OJ1155_H10.28-1, Os09g0567350 protein, Oryza sativa

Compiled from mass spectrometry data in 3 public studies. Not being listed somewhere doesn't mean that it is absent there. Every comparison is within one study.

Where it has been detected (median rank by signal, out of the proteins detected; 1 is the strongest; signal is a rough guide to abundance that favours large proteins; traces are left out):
* seedling	rank 1000 of 4200 (1 study)
* leaf	rank 1300 of 4600 (2 studies, 550 to 2000)

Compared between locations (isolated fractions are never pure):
* Oryza sativa | seed vs leaf | 4-fold lower (n=3)